## Bos taurus CHID1 Chitinase domain-containing protein 1

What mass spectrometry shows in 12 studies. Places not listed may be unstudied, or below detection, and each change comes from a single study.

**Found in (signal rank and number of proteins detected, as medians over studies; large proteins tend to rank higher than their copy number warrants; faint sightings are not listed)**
  milk [rank 240 of 400 (1 study)]
  cottage cheese (microbial community with Bos taurus) [rank 320 of 700 (1 study)]
  anterior pituitary [rank 770 of 3800 (1 study)]
  yogurt (microbial community with Bos taurus) [rank 370 of 580 (1 study)]
  Brie cheese (microbial community with Bos taurus) [rank 580 of 1400 (1 study)]
  4-6 cell embryo [rank 740 of 1600 (1 study)]
  granulosa cells [rank 1200 of 4100 (1 study)]
  embryo [rank 860 of 1700 (1 study)]
  8-12 cell embryo [rank 830 of 1600 (1 study)]
  testis [rank 1400 of 4400 (1 study)]
  myoblasts [rank 1600 of 4800 (1 study)]
  peripheral blood lymphocytes [rank 1300 of 1900 (1 study)]
  kidney [rank 2100 of 5200 (1 study)]
  arcuate nucleus [rank 2000 of 4300 (1 study)]
  rumen epithelium [rank 1900 of 3000 (1 study)]
  submandibular gland [rank 1900 of 3100 (1 study)]

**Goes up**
  conventional differentiation medium vs undifferentiated myoblasts in myoblast medium [primary bovine myoblast lines derived from skeletal muscle and expanded in culture]: 1.4-fold (n=2)